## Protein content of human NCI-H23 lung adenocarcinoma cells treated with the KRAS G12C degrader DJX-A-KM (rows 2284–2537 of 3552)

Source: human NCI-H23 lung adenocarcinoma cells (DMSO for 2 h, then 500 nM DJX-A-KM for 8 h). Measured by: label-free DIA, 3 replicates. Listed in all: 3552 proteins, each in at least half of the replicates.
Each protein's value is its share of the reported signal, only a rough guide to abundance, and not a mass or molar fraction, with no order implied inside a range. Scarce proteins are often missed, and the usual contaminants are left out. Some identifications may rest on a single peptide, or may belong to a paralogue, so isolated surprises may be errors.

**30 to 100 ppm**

| gene | accession | protein |
| --- | --- | --- |
| AAK1 | Q2M2I8 | AP2-associated protein kinase 1 |
| ACAT2 | Q9BWD1 | Acetyl-CoA acetyltransferase, cytosolic |
| AKAP8 | O43823 | A-kinase anchor protein 8 |
| AKR1A1 | P14550 | Aldo-keto reductase family 1 member A1 |
| ANKHD1 | Q8IWZ3 | Ankyrin repeat and KH domain-containing protein 1 |
| ANKRD28 | O15084 | Serine/threonine-protein phosphatase 6 regulatory ankyrin repeat subunit A |
| ARHGEF1 | Q92888 | Rho guanine nucleotide exchange factor 1 |
| ARL2 | P36404 | ADP-ribosylation factor-like protein 2 |
| AURKB | Q96GD4 | Aurora kinase B |
| BRAT1 | Q6PJG6 | Integrator complex assembly factor BRAT1 |
| CDC123 | O75794 | Translation initiation factor eIF2 assembly protein |
| CIRBP | Q14011 | Cold-inducible RNA-binding protein |
| CKMT1A | P12532 | Creatine kinase U-type, mitochondrial |
| CLPB | Q9H078 | Mitochondrial disaggregase |
| CNOT2 | Q9NZN8 | CCR4-NOT transcription complex subunit 2 |
| COIL | P38432 | Coilin |
| CTCF/CTCFL | P49711 | Transcriptional repressor CTCF |
| CTR9 | Q6PD62 | RNA polymerase-associated protein CTR9 homolog |
| CTTNBP2NL | Q9P2B4 | CTTNBP2 N-terminal-like protein |
| CUTC | Q9NTM9 | Copper homeostasis protein cutC homolog |
| DAZL | Q92904 | Deleted in azoospermia-like |
| DCAF8 | Q5TAQ9 | DDB1- and CUL4-associated factor 8 |
| DLG1 | Q12959 | Disks large homolog 1 |
| ECPAS | Q5VYK3 | Proteasome adapter and scaffold protein ECM29 |
| EIF4E2 | O60573 | Eukaryotic translation initiation factor 4E type 2 |
| FERMT2 | Q96AC1 | Fermitin family homolog 2 |
| FKBP11 | Q9NYL4 | Peptidyl-prolyl cis-trans isomerase FKBP11 |
| GINS2 | Q9Y248 | DNA replication complex GINS protein PSF2 |
| GOT2 | P00505 | Aspartate aminotransferase, mitochondrial |
| GUK1 | Q16774 | Guanylate kinase |
| HELLS | Q9NRZ9 | Lymphoid-specific helicase |
| HNRNPLL | Q8WVV9 | Heterogeneous nuclear ribonucleoprotein L-like |
| IRGQ | Q8WZA9 | Immunity-related GTPase family Q protein |
| IWS1 | Q96ST2 | Protein IWS1 homolog |
| KRI1 | Q8N9T8 | Protein KRI1 homolog |
| LCLAT1 | Q6UWP7 | Lysocardiolipin acyltransferase 1 |
| LRWD1 | Q9UFC0 | Leucine-rich repeat and WD repeat-containing protein 1 |
| MANF | P55145 | Mesencephalic astrocyte-derived neurotrophic factor |
| MMGT1 | Q8N4V1 | ER membrane protein complex subunit 5 |
| MRPL41 | Q8IXM3 | Large ribosomal subunit protein mL41 |
| MRPS33 | Q9Y291 | Small ribosomal subunit protein mS33 |
| MTAP | Q13126 | S-methyl-5'-thioadenosine phosphorylase |
| NAA20 | P61599 | N-alpha-acetyltransferase 20 |
| NCBP2 | P52298 | Nuclear cap-binding protein subunit 2 |
| NDUFAB1 | O14561 | Acyl carrier protein, mitochondrial |
| NDUFAF7 | Q7L592 | Protein arginine methyltransferase NDUFAF7, mitochondrial |
| NDUFB9 | Q9Y6M9 | NADH dehydrogenase [ubiquinone] 1 beta subcomplex subunit 9 |
| NKRF | O15226 | NF-kappa-B-repressing factor |
| NRBP1 | Q9UHY1 | Nuclear receptor-binding protein |
| NUDT1 | P36639 | Oxidized purine nucleoside triphosphate hydrolase |
| NUMB | P49757 | Protein numb homolog |
| PALS2 | Q9NZW5 | Protein PALS2 |
| PAXX | Q9BUH6 | Protein PAXX |
| PDLIM1 | O00151 | PDZ and LIM domain protein 1 |
| PHF23 | Q9BUL5 | PHD finger protein 23 |
| PIP4K2C | Q8TBX8 | Phosphatidylinositol 5-phosphate 4-kinase type-2 gamma |
| PNPLA6 | Q8IY17 | Patatin-like phospholipase domain-containing protein 6 |
| POLR2H | P52434 | DNA-directed RNA polymerases I, II, and III subunit RPABC3 |
| POLR2I | P36954 | DNA-directed RNA polymerase II subunit RPB9 |
| POM121C/POM121B/POM121 | A8CG34 | Nuclear envelope pore membrane protein POM 121C |
| PPIAL4G/PPIAL4C | P0DN37 | Peptidyl-prolyl cis-trans isomerase A-like 4G |
| PPP1R7 | Q15435 | Protein phosphatase 1 regulatory subunit 7 |
| PPP6R1 | Q9UPN7 | Serine/threonine-protein phosphatase 6 regulatory subunit 1 |
| PVR | P15151 | Poliovirus receptor |
| QRICH1 | Q2TAL8 | Transcriptional regulator QRICH1 |
| QTRT2 | Q9H974 | Queuine tRNA-ribosyltransferase accessory subunit 2 |
| RABGGTB | P53611 | Geranylgeranyl transferase type-2 subunit beta |
| RANBP3 | Q9H6Z4 | Ran-binding protein 3 |
| RBM10 | P98175 | RNA-binding protein 10 |
| RBM19 | Q9Y4C8 | Probable RNA-binding protein 19 |
| RBM7 | Q9Y580 | RNA-binding protein 7 |
| REEP6 | Q96HR9 | Receptor expression-enhancing protein 6 |
| RIOX2 | Q8IUF8 | Ribosomal oxygenase 2 |
| RNF126 | Q9BV68 | E3 ubiquitin-protein ligase RNF126 |
| RNF20 | Q5VTR2 | E3 ubiquitin-protein ligase BRE1A |
| RNF40 | O75150 | E3 ubiquitin-protein ligase BRE1B |
| RO60 | P10155 | RNA-binding protein RO60 |
| ROCK2 | O75116 | Rho-associated protein kinase 2 |
| RPAP3 | Q9H6T3 | RNA polymerase II-associated protein 3 |
| RPL36A | P83881 | Large ribosomal subunit protein eL42 |
| RRM1 | P23921 | Ribonucleoside-diphosphate reductase large subunit |
| SEC24B | O95487 | Protein transport protein Sec24B |
| SENP3 | Q9H4L4 | Sentrin-specific protease 3 |
| SLAIN2 | Q9P270 | SLAIN motif-containing protein 2 |
| SLBP | Q14493 | Histone RNA hairpin-binding protein |
| SLC4A2 | P04920 | Anion exchange protein 2 |
| SMARCB1 | Q12824 | SWI/SNF-related matrix-associated actin-dependent regulator of chromatin subfamily B member 1 |
| SMPD4 | Q9NXE4 | Sphingomyelin phosphodiesterase 4 |
| SNRPC | P09234 | U1 small nuclear ribonucleoprotein C |
| SNX5 | Q9Y5X3 | Sorting nexin-5 |
| SPAG5 | Q96R06 | Sperm-associated antigen 5 |
| SPCS3 | P61009 | Signal peptidase complex subunit 3 |
| SPTLC1 | O15269 | Serine palmitoyltransferase 1 |
| SQSTM1 | Q13501 | Sequestosome-1 |
| SRXN1 | Q9BYN0 | Sulfiredoxin-1 |
| STARD7 | Q9NQZ5 | StAR-related lipid transfer protein 7, mitochondrial |
| TATDN1 | Q6P1N9 | Deoxyribonuclease TATDN1 |
| TPP2 | P29144 | Tripeptidyl-peptidase 2 |
| TRIM33 | Q9UPN9 | E3 ubiquitin-protein ligase TRIM33 |
| TYMP | P19971 | Thymidine phosphorylase |
| UBA5 | Q9GZZ9 | Ubiquitin-like modifier-activating enzyme 5 |
| UBE2T | Q9NPD8 | Ubiquitin-conjugating enzyme E2 T |
| UBFD1 | O14562 | Ubiquitin domain-containing protein UBFD1 |
| UGT8 | Q16880 | 2-hydroxyacylsphingosine 1-beta-galactosyltransferase |
| WDR46 | O15213 | WD repeat-containing protein 46 |
| XPNPEP1 | Q9NQW7 | Xaa-Pro aminopeptidase 1 |
| XPO4 | Q9C0E2 | Exportin-4 |
| ZFP91 | Q96JP5 | E3 ubiquitin-protein ligase ZFP91 |

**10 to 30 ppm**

| gene | accession | protein |
| --- | --- | --- |
| AATF | Q9NY61 | Protein AATF |
| AGPAT1 | Q99943 | 1-acyl-sn-glycerol-3-phosphate acyltransferase alpha |
| AGTRAP | Q6RW13 | Type-1 angiotensin II receptor-associated protein |
| ALG5 | Q9Y673 | Dolichyl-phosphate beta-glucosyltransferase |
| ALKBH5 | Q6P6C2 | RNA demethylase ALKBH5 |
| AP1S1 | P61966 | AP-1 complex subunit sigma-1A |
| AP3D1 | O14617 | AP-3 complex subunit delta-1 |
| APOL2 | Q9BQE5 | Apolipoprotein L2 |
| AQR | O60306 | RNA helicase aquarius |
| ARF5 | P84085 | ADP-ribosylation factor 5 |
| ARMC1 | Q9NVT9 | Armadillo repeat-containing protein 1 |
| ARMC6 | Q6NXE6 | Armadillo repeat-containing protein 6 |
| ATAD3B | Q5T9A4 | ATPase family AAA domain-containing protein 3B |
| ATG3 | Q9NT62 | Ubiquitin-like-conjugating enzyme ATG3 |
| BCAT2 | O15382 | Branched-chain-amino-acid aminotransferase, mitochondrial |
| C5orf22 | Q49AR2 | UPF0489 protein C5orf22 |
| CA2 | P00918 | Carbonic anhydrase 2 |
| CCDC86 | Q9H6F5 | Coiled-coil domain-containing protein 86 |
| CDC27 | P30260 | Cell division cycle protein 27 homolog |
| CETN2 | P41208 | Centrin-2 |
| CLASP2 | O75122 | CLIP-associating protein 2 |
| CPD | O75976 | Carboxypeptidase D |
| CSK | P41240 | Tyrosine-protein kinase CSK |
| CSNK1A1 | P48729 | Casein kinase I isoform alpha |
| CSTF3 | Q12996 | Cleavage stimulation factor subunit 3 |
| CWC15 | Q9P013 | Spliceosome-associated protein CWC15 homolog |
| DHPS | P49366 | Deoxyhypusine synthase |
| DHRS7B | Q6IAN0 | Dehydrogenase/reductase SDR family member 7B |
| DNAAF10 | Q96MX6 | Dynein axonemal assembly factor 10 |
| DNAJC21 | Q5F1R6 | DnaJ homolog subfamily C member 21 |
| DPM1 | O60762 | Dolichol-phosphate mannosyltransferase subunit 1 |
| DYNLRB2/DYNLRB1 | Q8TF09 | Dynein light chain roadblock-type 2 |
| ECHDC1 | Q9NTX5 | Ethylmalonyl-CoA decarboxylase |
| EMC10 | Q5UCC4 | ER membrane protein complex subunit 10 |
| ENO2 | P09104 | Gamma-enolase |
| ENY2 | Q9NPA8 | Transcription and mRNA export factor ENY2 |
| ERI1 | Q8IV48 | 3'-5' exoribonuclease 1 |
| FAH | P16930 | Fumarylacetoacetase |
| FBXO22 | Q8NEZ5 | F-box only protein 22 |
| FRYL | O94915 | Protein furry homolog-like |
| GCDH | Q92947 | Glutaryl-CoA dehydrogenase, mitochondrial |
| GMPPB | Q9Y5P6 | Mannose-1-phosphate guanylyltransferase catalytic subunit beta |
| GPHN | Q9NQX3 | Gephyrin |
| GTF2H2C/GTF2H2 | Q6P1K8 | General transcription factor IIH subunit 2-like protein |
| HDDC2 | Q7Z4H3 | 5'-deoxynucleotidase HDDC2 |
| HECTD1 | Q9ULT8 | E3 ubiquitin-protein ligase HECTD1 |
| HM13 | Q8TCT9 | Signal peptide peptidase |
| HMOX2 | P30519 | Heme oxygenase 2 |
| HSPA13 | P48723 | Heat shock 70 kDa protein 13 |
| HSPA4L | O95757 | Heat shock 70 kDa protein 4L |
| INTS11 | Q5TA45 | Integrator complex subunit 11 |
| KCMF1 | Q9P0J7 | E3 ubiquitin-protein ligase KCMF1 |
| KDSR | Q06136 | 3-ketodihydrosphingosine reductase |
| KEAP1 | Q14145 | Kelch-like ECH-associated protein 1 |
| KLC1 | Q07866 | Kinesin light chain 1 |
| LAMB1 | P07942 | Laminin subunit beta-1 |
| LAMTOR1 | Q6IAA8 | Ragulator complex protein LAMTOR1 |
| LAMTOR2 | Q9Y2Q5 | Ragulator complex protein LAMTOR2 |
| LBR | Q14739 | Delta(14)-sterol reductase LBR |
| LMAN2L | Q9H0V9 | VIP36-like protein |
| LSM12 | Q3MHD2 | Protein LSM12 |
| LSM14B | Q9BX40 | Protein LSM14 homolog B |
| MAGT1 | Q9H0U3 | Dolichyl-diphosphooligosaccharide--protein glycosyltransferase subunit MAGT1 |
| MARCHF5 | Q9NX47 | E3 ubiquitin-protein ligase MARCHF5 |
| MARCKSL1 | P49006 | MARCKS-related protein |
| MCRIP1 | C9JLW8 | Mapk-regulated corepressor-interacting protein 1 |
| MRPL14 | Q6P1L8 | Large ribosomal subunit protein uL14m |
| MRPL2 | Q5T653 | Large ribosomal subunit protein uL2m |
| MRPL20 | Q9BYC9 | Large ribosomal subunit protein bL20m |
| MRPL37 | Q9BZE1 | Large ribosomal subunit protein mL37 |
| MRPL48 | Q96GC5 | Large ribosomal subunit protein mL48 |
| MRPS14 | O60783 | Small ribosomal subunit protein uS14m |
| MRPS31 | Q92665 | Small ribosomal subunit protein mS31 |
| NACA4P | Q9BZK3 | Putative nascent polypeptide-associated complex subunit alpha-like protein |
| NAPA | P54920 | Alpha-soluble NSF attachment protein |
| NCAPG2 | Q86XI2 | Condensin-2 complex subunit G2 |
| NCEH1 | Q6PIU2 | Neutral cholesterol ester hydrolase 1 |
| NDUFA10 | O95299 | NADH dehydrogenase [ubiquinone] 1 alpha subcomplex subunit 10, mitochondrial |
| NDUFA6 | P56556 | NADH dehydrogenase [ubiquinone] 1 alpha subcomplex subunit 6 |
| NDUFB1 | O75438 | NADH dehydrogenase [ubiquinone] 1 beta subcomplex subunit 1 |
| NEK9 | Q8TD19 | Serine/threonine-protein kinase Nek9 |
| NHLRC2 | Q8NBF2 | NHL repeat-containing protein 2 |
| NHP2 | Q9NX24 | H/ACA ribonucleoprotein complex subunit 2 |
| NOM1 | Q5C9Z4 | Nucleolar MIF4G domain-containing protein 1 |
| NSUN5 | Q96P11 | 28S rRNA (cytosine-C(5))-methyltransferase |
| NUP58 | Q9BVL2 | Nucleoporin p58/p45 |
| OARD1 | Q9Y530 | ADP-ribose glycohydrolase OARD1 |
| OGT | O15294 | UDP-N-acetylglucosamine--peptide N-acetylglucosaminyltransferase 110 kDa subunit |
| OSTC | Q9NRP0 | Oligosaccharyltransferase complex subunit OSTC |
| OTUD6B | Q8N6M0 | Deubiquitinase OTUD6B |
| PAF1 | Q8N7H5 | RNA polymerase II-associated factor 1 homolog |
| PARN | O95453 | Poly(A)-specific ribonuclease PARN |
| PDHX | O00330 | Pyruvate dehydrogenase protein X component, mitochondrial |
| PELO | Q9BRX2 | Protein pelota homolog |
| PEX11B | O96011 | Peroxisomal membrane protein 11B |
| PFDN4 | Q9NQP4 | Prefoldin subunit 4 |
| PIH1D1 | Q9NWS0 | PIH1 domain-containing protein 1 |
| PLAA | Q9Y263 | Phospholipase A-2-activating protein |
| POLR3C | Q9BUI4 | DNA-directed RNA polymerase III subunit RPC3 |
| PPIC | P45877 | Peptidyl-prolyl cis-trans isomerase C |
| PPIE | Q9UNP9 | Peptidyl-prolyl cis-trans isomerase E |
| PRC1 | O43663 | Protein regulator of cytokinesis 1 |
| PRDX2 | P32119 | Peroxiredoxin-2 |
| PRKRA | O75569 | Interferon-inducible double-stranded RNA-dependent protein kinase activator A |
| PTK2 | Q05397 | Focal adhesion kinase 1 |
| PUM3 | Q15397 | Pumilio homolog 3 |
| QKI | Q96PU8 | KH domain-containing RNA-binding protein QKI |
| RAB3GAP1 | Q15042 | Rab3 GTPase-activating protein catalytic subunit |
| RAB5B | P61020 | Ras-related protein Rab-5B |
| RAD23A | P54725 | UV excision repair protein RAD23 homolog A |
| RAP1GDS1 | P52306 | Rap1 GTPase-GDP dissociation stimulator 1 |
| RBBP9 | O75884 | Serine hydrolase RBBP9 |
| RBM34 | P42696 | RNA-binding protein 34 |
| RDH11 | Q8TC12 | Retinol dehydrogenase 11 |
| RFC1 | P35251 | Replication factor C subunit 1 |
| RING1 | Q06587 | E3 ubiquitin-protein ligase RING1 |
| RNASEH2A | O75792 | Ribonuclease H2 subunit A |
| RPS6KA1/RPS6KA3/RPS6KA6 | Q15418 | Ribosomal protein S6 kinase alpha-1 |
| RRP7A | Q9Y3A4 | Ribosomal RNA-processing protein 7 homolog A |
| SAMHD1 | Q9Y3Z3 | Deoxynucleoside triphosphate triphosphohydrolase SAMHD1 |
| SAR1B | Q9Y6B6 | Small COPII coat GTPase SAR1B |
| SEC16A | O15027 | Protein transport protein Sec16A |
| SH3GLB2 | Q9NR46 | Endophilin-B2 |
| SHQ1 | Q6PI26 | Protein SHQ1 homolog |
| SLC7A1 | P30825 | High affinity cationic amino acid transporter 1 |
| SMAD4 | Q13485 | Mothers against decapentaplegic homolog 4 |
| SNAP23 | O00161 | Synaptosomal-associated protein 23 |
| SNAPIN | O95295 | SNARE-associated protein Snapin |
| SNCA | P37840 | Alpha-synuclein |
| SRMS/MST1R/MET/… | Q9H3Y6 | Tyrosine-protein kinase Srms |
| STRN4 | Q9NRL3 | Striatin-4 |
| TAB1 | Q15750 | TGF-beta-activated kinase 1 and MAP3K7-binding protein 1 |
| TBL2 | Q9Y4P3 | Transducin beta-like protein 2 |
| TEAD2/TEAD1/TEAD4/… | Q15562 | Transcriptional enhancer factor TEF-4 |
| TFIP11 | Q9UBB9 | Tuftelin-interacting protein 11 |
| TJP1 | Q07157 | Tight junction protein 1 |
| TRAPPC1 | Q9Y5R8 | Trafficking protein particle complex subunit 1 |
| TRAPPC6B | Q86SZ2 | Trafficking protein particle complex subunit 6B |
| TRIP13 | Q15645 | Pachytene checkpoint protein 2 homolog |
| TTI1 | O43156 | TELO2-interacting protein 1 homolog |
| UBE3A | Q05086 | Ubiquitin-protein ligase E3A |
| WDR74 | Q6RFH5 | WD repeat-containing protein 74 |
| XAGE1A | Q9HD64 | X antigen family member 1 |
| ZC3H11B/ZC3H11A | A0A1B0GTU1 | Zinc finger CCCH domain-containing protein 11B |
| ZC3HC1 | Q86WB0 | Zinc finger C3HC-type protein 1 |
| ZFPL1 | O95159 | Zinc finger protein-like 1 |